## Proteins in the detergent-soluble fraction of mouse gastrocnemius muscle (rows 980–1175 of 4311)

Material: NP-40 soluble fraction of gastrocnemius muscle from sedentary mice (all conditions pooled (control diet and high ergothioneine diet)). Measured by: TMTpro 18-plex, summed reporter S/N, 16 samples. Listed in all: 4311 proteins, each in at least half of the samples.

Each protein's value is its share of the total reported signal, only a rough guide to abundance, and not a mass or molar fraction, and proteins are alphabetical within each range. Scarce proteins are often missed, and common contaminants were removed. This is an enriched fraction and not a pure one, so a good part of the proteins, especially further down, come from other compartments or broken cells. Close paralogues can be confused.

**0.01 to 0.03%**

| gene name | protein |
| --- | --- |
| Abcb8 | Mitochondrial potassium channel ATP-binding subunit |
| Abhd16a | Phosphatidylserine lipase ABHD16A |
| Acaa1a | 3-ketoacyl-CoA thiolase A, peroxisomal |
| Acaca | Acetyl-CoA carboxylase 1 |
| Acot9 | Acyl-coenzyme A thioesterase 9, mitochondrial |
| Acp6 | Lysophosphatidic acid phosphatase type 6 |
| Acsl4 | Long-chain-fatty-acid--CoA ligase 4 |
| Acss1 | Acetyl-coenzyme A synthetase 2-like, mitochondrial |
| Actr1a | Alpha-centractin |
| Adhfe1 | Hydroxyacid-oxoacid transhydrogenase, mitochondrial |
| Ahnak2 | AHNAK nucleoprotein 2 |
| Aimp2 | Aminoacyl tRNA synthase complex-interacting multifunctional protein 2 |
| Aldh5a1 | Succinate-semialdehyde dehydrogenase, mitochondrial |
| Ank2 | Ankyrin-2 |
| Ano10 | Anoctamin-10 |
| Anpep | Aminopeptidase N |
| Ap1m1 | AP-1 complex subunit mu-1 |
| Ap2a2 | AP-2 complex subunit alpha-2 |
| Arih1 | E3 ubiquitin-protein ligase ARIH1 |
| As3mt | Arsenite methyltransferase |
| Atad3a | ATPase family AAA domain-containing protein 3A |
| Atp5pf | ATP synthase peripheral stalk subunit F6, mitochondrial |
| Atp6v1c1 | V-type proton ATPase subunit C 1 |
| Bckdhb | 2-oxoisovalerate dehydrogenase subunit beta, mitochondrial |
| Birc6 | Dual E2 ubiquitin-conjugating enzyme/E3 ubiquitin-protein ligase BIRC6 |
| Bpgm | Bisphosphoglycerate mutase |
| Cacnb2 | Voltage-dependent L-type calcium channel subunit beta-2 |
| Camk2a | Calcium/calmodulin-dependent protein kinase type II subunit alpha |
| Camk2b | Calcium/calmodulin-dependent protein kinase type II subunit beta |
| Camk2d | Calcium/calmodulin-dependent protein kinase type II subunit delta |
| Capg | Macrophage-capping protein |
| Casq2 | Calsequestrin-2 |
| Cav1 | Caveolin-1 |
| Ccdc47 | PAT complex subunit CCDC47 |
| Cdc42 | Cell division control protein 42 homolog |
| Cdnf | Cerebral dopamine neurotrophic factor |
| Cdv3 | Protein CDV3 |
| Ces1c | Carboxylesterase 1C |
| Cfb | Complement factor B |
| Col15a1 | Collagen alpha-1(XV) chain |
| Col6a1 | Collagen alpha-1(VI) chain |
| Cops3 | COP9 signalosome complex subunit 3 |
| Cops6 | COP9 signalosome complex subunit 6 |
| Coq5 | 2-methoxy-6-polyprenyl-1,4-benzoquinol methylase, mitochondrial |
| Cox5b | Cytochrome c oxidase subunit 5B, mitochondrial |
| Cox6c | Cytochrome c oxidase subunit 6C |
| Cpne1 | Copine-1 |
| Csnk2a1 | Casein kinase II subunit alpha |
| Czib | CXXC motif containing zinc binding protein |
| Ddost | Dolichyl-diphosphooligosaccharide--protein glycosyltransferase 48 kDa subunit |
| Dhrs4 | Dehydrogenase/reductase SDR family member 4 |
| Dusp3 | Dual specificity protein phosphatase 3 |
| Efl1 | Elongation factor-like GTPase 1 |
| Eif3e | Eukaryotic translation initiation factor 3 subunit E |
| Eif3g | Eukaryotic translation initiation factor 3 subunit G |
| Eif3m | Eukaryotic translation initiation factor 3 subunit M |
| Eif4g3 | Eukaryotic translation initiation factor 4 gamma 3 |
| Eif5 | Eukaryotic translation initiation factor 5 |
| Eif5b | Eukaryotic translation initiation factor 5B |
| Endog | Endonuclease G, mitochondrial |
| Epm2a | Laforin |
| Eps15 | Epidermal growth factor receptor substrate 15 |
| Eps15l1 | Epidermal growth factor receptor substrate 15-like 1 |
| Eri3 | ERI1 exoribonuclease 3 |
| Esyt2 | Extended synaptotagmin-2 |
| Etf1 | Eukaryotic peptide chain release factor subunit 1 |
| Fahd1 | Oxaloacetate tautomerase FAHD1, mitochondrial |
| Fech | Ferrochelatase, mitochondrial |
| Fga | Fibrinogen alpha chain |
| Fmod | Fibromodulin |
| Fundc2 | FUN14 domain-containing protein 2 |
| Ganab | Neutral alpha-glucosidase AB |
| Gapvd1 | GTPase-activating protein and VPS9 domain-containing protein 1 |
| Gatb | Glutamyl-tRNA(Gln) amidotransferase subunit B, mitochondrial |
| Gfus | GDP-L-fucose synthase |
| Glul | Glutamine synthetase |
| Gna13 | Guanine nucleotide-binding protein subunit alpha-13 |
| Gnb2 | Guanine nucleotide-binding protein G(I)/G(S)/G(T) subunit beta-2 |
| Gpc1 | Glypican-1 |
| Gstz1 | Maleylacetoacetate isomerase |
| Hccs | Holocytochrome c-type synthase |
| Hmgb1 | High mobility group protein B1 |
| Hnrnpc | Heterogeneous nuclear ribonucleoproteins C1/C2 |
| Hnrnpd | Heterogeneous nuclear ribonucleoprotein D0 |
| Hnrnpl | Heterogeneous nuclear ribonucleoprotein L |
| Hnrnpul2 | Heterogeneous nuclear ribonucleoprotein U-like protein 2 |
| Hsd17b4 | Peroxisomal multifunctional enzyme type 2 |
| Ilf3 | Interleukin enhancer-binding factor 3 |
| Ilk | Scaffold protein ILK |
| Inmt | Indolethylamine N-methyltransferase |
| Isoc2a | Isochorismatase domain-containing protein 2A |
| Itih4 | Inter alpha-trypsin inhibitor, heavy chain 4 |
| Kera | Keratocan |
| Lars2 | Probable leucine--tRNA ligase, mitochondrial |
| Lmnb1 | Lamin-B1 |
| Lnpep | Leucyl-cystinyl aminopeptidase |
| Lnpk | Endoplasmic reticulum junction formation protein lunapark |
| Lpin1 | Phosphatidate phosphatase LPIN1 |
| Lrba | Lipopolysaccharide-responsive and beige-like anchor protein |
| Lrpap1 | Alpha-2-macroglobulin receptor-associated protein |
| Macrod1 | ADP-ribose glycohydrolase MACROD1 |
| Maob | Amine oxidase [flavin-containing] B |
| Map2k1 | Dual specificity mitogen-activated protein kinase kinase 1 |
| Mapre2 | Microtubule-associated protein RP/EB family member 2 |
| Mavs | Mitochondrial antiviral-signaling protein |
| Mcu | Calcium uniporter protein, mitochondrial |
| Metap2 | Methionine aminopeptidase 2 |
| Mmab | Corrinoid adenosyltransferase MMAB |
| Mrpl45 | Large ribosomal subunit protein mL45 |
| Mrps27 | Small ribosomal subunit protein mS27 |
| Mtap | S-methyl-5'-thioadenosine phosphorylase |
| Mtch2 | Mitochondrial carrier homolog 2 |
| Mtdh | Protein LYRIC |
| Mtm1 | Myotubularin |
| Mtor | Serine/threonine-protein kinase mTOR |
| Myoc | Myocilin |
| Myom3 | Myomesin-3 |
| Naa25 | N-alpha-acetyltransferase 25, NatB auxiliary subunit |
| Naalad2 | N-acetylated-alpha-linked acidic dipeptidase 2 |
| Naxe | NAD(P)H-hydrate epimerase |
| Ndufaf4 | NADH dehydrogenase [ubiquinone] 1 alpha subcomplex assembly factor 4 |
| Ndufb11 | NADH dehydrogenase [ubiquinone] 1 beta subcomplex subunit 11, mitochondrial |
| Ndufb6 | NADH dehydrogenase [ubiquinone] 1 beta subcomplex subunit 6 |
| Ndufs4 | NADH dehydrogenase [ubiquinone] iron-sulfur protein 4, mitochondrial |
| Nefh | Neurofilament heavy polypeptide |
| Nek7 | Serine/threonine-protein kinase Nek7 |
| Nos1 | Nitric oxide synthase 1 |
| Nqo1 | NAD(P)H dehydrogenase [quinone] 1 |
| Nsun2 | RNA cytosine C(5)-methyltransferase NSUN2 |
| Osbpl6 | Oxysterol-binding protein-related protein 6 |
| P03987 | Ig gamma-3 chain C region |
| Pa2g4 | Proliferation-associated protein 2G4 |
| Parvb | Beta-parvin |
| Pcyox1 | Prenylcysteine oxidase 1 |
| Pdia6 | Protein disulfide-isomerase A6 |
| Pdk4 | [Pyruvate dehydrogenase (acetyl-transferring)] kinase isozyme 4, mitochondrial |
| Pgrmc2 | Membrane-associated progesterone receptor component 2 |
| Plpbp | Pyridoxal phosphate homeostasis protein |
| Ppie | Peptidyl-prolyl cis-trans isomerase E |
| Ppp2r2a | Serine/threonine-protein phosphatase 2A 55 kDa regulatory subunit B alpha isoform |
| Ppp2r3a | 3222402P14Rik protein |
| Prkag1 | 5'-AMP-activated protein kinase subunit gamma-1 |
| Prkag3 | 5'-AMP-activated protein kinase subunit gamma-3 |
| Prkar2b | cAMP-dependent protein kinase type II-beta regulatory subunit |
| Psma4 | Proteasome subunit alpha type-4 |
| Psmd7 | 26S proteasome non-ATPase regulatory subunit 7 |
| Psmd9 | 26S proteasome non-ATPase regulatory subunit 9 |
| Ptpa | Serine/threonine-protein phosphatase 2A activator |
| Rab14 | Ras-related protein Rab-14 |
| Rab8a | Ras-related protein Rab-8A |
| Rad23b | UV excision repair protein RAD23 homolog B |
| Ranbp2 | E3 SUMO-protein ligase RanBP2 |
| Rap1gds1 | Rap1 GTPase-GDP dissociation stimulator 1 |
| Reep5 | Receptor expression-enhancing protein |
| Rhoc | Rho-related GTP-binding protein RhoC |
| Rilp | Rab-interacting lysosomal protein |
| Rpl10 | Large ribosomal subunit protein uL16 |
| Rpl6 | Large ribosomal subunit protein eL6 |
| Rpl7a | Large ribosomal subunit protein eL8 |
| Rplp0 | Large ribosomal subunit protein uL10 |
| Rps10 | Small ribosomal subunit protein eS10 |
| Rps16 | Small ribosomal subunit protein uS9 |
| Rps25 | Small ribosomal subunit protein eS25 |
| Rtn4ip1 | NAD(P)H oxidoreductase RTN4IP1, mitochondrial |
| Sbk2 | Serine/threonine-protein kinase SBK2 |
| Sec23a | Protein transport protein Sec23A |
| Sec24c | Sec24-related gene family, member C (S. cerevisiae) |
| Sec31b | Protein transport protein Sec31B |
| Serpina3n | Serine protease inhibitor A3N |
| Sf3b3 | Splicing factor 3B subunit 3 |
| Sh3glb1 | Endophilin-B1 |
| Shmt1 | Serine hydroxymethyltransferase, cytosolic |
| Slc25a5 | ADP/ATP translocase 2 |
| Slc37a4 | Solute carrier family 37 (glucose-6-phosphate transporter), member 4 |
| Slc44a2 | Choline transporter-like protein 2 |
| Snrnp200 | U5 small nuclear ribonucleoprotein 200 kDa helicase |
| Sntb1 | Beta-1-syntrophin |
| Snx6 | Sorting nexin-6 |
| Sugt1 | Protein SGT1 homolog |
| Tatdn1 | Deoxyribonuclease TATDN1 |
| Tbcb | Tubulin-folding cofactor B |
| Tnnc2 | Troponin C, skeletal muscle |
| Tpm2 | Tropomyosin beta chain |
| Tpp1 | Tripeptidyl-peptidase 1 |
| Ufc1 | Ubiquitin-fold modifier-conjugating enzyme 1 |
| Ufl1 | E3 UFM1-protein ligase 1 |
| Usp13 | Ubiquitin carboxyl-terminal hydrolase 13 |
| Usp19 | Ubiquitin carboxyl-terminal hydrolase 19 |
| Usp7 | Ubiquitin carboxyl-terminal hydrolase 7 |
| Vac14 | Protein VAC14 homolog |
| Vat1 | Synaptic vesicle membrane protein VAT-1 homolog |
| Vldlr | Very low-density lipoprotein receptor |
| Vps13a | Intermembrane lipid transfer protein VPS13A |
| Vps25 | Vacuolar protein-sorting-associated protein 25 |
| Vps4b | Vacuolar protein sorting-associated protein 4B |
| Vta1 | Vacuolar protein sorting-associated protein VTA1 homolog |